Bos taurus HBB Hemoglobin subunit beta

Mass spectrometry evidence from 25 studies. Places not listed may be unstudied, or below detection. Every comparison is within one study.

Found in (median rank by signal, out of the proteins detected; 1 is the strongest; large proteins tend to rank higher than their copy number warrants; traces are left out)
  submandibular gland | #2 of 3100 (1 study)
  corpus luteum | #2 of 1700 (1 study)
  anterior pituitary | #10 of 3800 (1 study)
  testis | #15 of 4400 (1 study)
  kidney | #17 of 5200 (1 study)
  foodcrust | #4 of 230 (1 study)
  liver | #13 of 720 (1 study)
  rumen wall | #14 of 560 (1 study)
  long bone | #10 of 90 (1 study)
  blood serum | #45 of 400 (1 study)
  skeletal muscle | #66 of 580 (2 studies, 42 to 89)
  longissimus thoracis muscle | #69 of 600 (1 study)
  blood plasma | #57 of 220 (2 studies, 45 to 69)
  milk | #180 of 410 (1 study)
  rumen epithelium | #540 of 3000 (1 study)
  milk (Bos mutus with Bos taurus) | #220 of 410 (1 study)
  milk somatic cells | #480 of 1500 (1 study)

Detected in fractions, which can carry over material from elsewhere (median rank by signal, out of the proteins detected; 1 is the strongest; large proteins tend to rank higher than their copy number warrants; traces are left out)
  ovarian medulla, decellularized extracellular matrix | #11 of 2200 (1 study)
  endometrium, decellularized extracellular matrix | #13 of 1900 (1 study)
  ovarian cortex, decellularized extracellular matrix | #16 of 1900 (1 study)
  oviduct, decellularized extracellular matrix | #20 of 2500 (1 study)
  bone, hydroxylamine extract | #14 of 410 (1 study)
  bone, guanidine HCl extract | #22 of 620 (1 study)
  liver, membranes | #45 of 1000 (1 study)
  bone, hydroxylamine extract of residue | #34 of 290 (1 study)
  fetal bovine serum, small extracellular vesicles | #62 of 800 (1 study)
  uterine fluid, extracellular vesicles | #77 of 1200 (1 study)
  heart, mitochondria | #140 of 3500 (1 study)
  retinal rod outer segment discs, membranes | #54 of 380 (1 study)
  blood serum, filter-retained particles | #220 of 1100 (1 study)

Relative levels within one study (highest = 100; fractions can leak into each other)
  ovarian medulla decellularized extracellular matrix 100, ovarian cortex decellularized extracellular matrix 60, oviduct decellularized extracellular matrix 54, endometrium decellularized extracellular matrix 41

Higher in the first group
  small extracellular vesicles isolated by ultracentrifugation from foetal bovine serum; heat inactivation after EV depletion vs no heat inactivation: 1.8x (n=3)

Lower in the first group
  corpus luteum of German Fleckvieh dairy cows; estrous cycle day >18 vs day 13-17 (regression): 2.5x (n=8)

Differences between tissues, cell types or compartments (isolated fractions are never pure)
  Bos taurus decellularized extracellular matrix; ovarian cortex vs ovarian medulla: 1.6x lower (n=10)